Title: 3'-phosphate/5'-hydroxy nucleic acid ligase (Amuc_0909) in Akkermansia muciniphila

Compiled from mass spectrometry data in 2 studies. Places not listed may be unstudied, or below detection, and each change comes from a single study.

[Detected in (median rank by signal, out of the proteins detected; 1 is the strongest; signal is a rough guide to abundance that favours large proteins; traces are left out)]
- cultured cells [no. 830 of 1400 (1 study)]

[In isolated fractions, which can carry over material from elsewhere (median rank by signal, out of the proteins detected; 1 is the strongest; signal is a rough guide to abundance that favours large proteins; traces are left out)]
- cultured cells, extracellular vesicles [no. 360 of 1200 (1 study)]

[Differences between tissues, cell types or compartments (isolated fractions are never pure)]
- extracellular vesicles vs EV-free supernatant, in secreted fractions of Akkermansia muciniphila culture medium: 1.6x higher (n=3)